**plk1.L (Serine/threonine-protein kinase PLK) in Xenopus laevis**

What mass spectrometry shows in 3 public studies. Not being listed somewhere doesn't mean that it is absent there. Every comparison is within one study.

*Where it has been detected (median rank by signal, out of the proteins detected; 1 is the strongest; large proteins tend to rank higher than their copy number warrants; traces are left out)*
• oocytes [no. 3600 of 5100 (1 study)]

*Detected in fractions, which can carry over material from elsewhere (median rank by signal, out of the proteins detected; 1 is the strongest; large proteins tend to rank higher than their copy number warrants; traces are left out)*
• egg extract, chromatin [no. 280 of 1200 (1 study)]

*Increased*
• Xenopus laevis A6-MCI kidney epithelial cells (inducible Multicilin); dexamethasone (24 h) vs not induced: quantified only in 24 h (n=3)
• Xenopus laevis A6-MCI kidney epithelial cells (inducible Multicilin); dexamethasone (48 h) vs not induced: quantified only in 48 h (n=3)
• Xenopus laevis A6-MCI kidney epithelial cells (inducible Multicilin); dexamethasone (72 h) vs not induced: quantified only in 72 h (n=3)

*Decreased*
• chromatin-bound proteins from sperm chromatin incubated in Xenopus laevis egg extract; Polk depletion vs mock depletion, on UV-C treated sperm chromatin: 1.8x (n=4)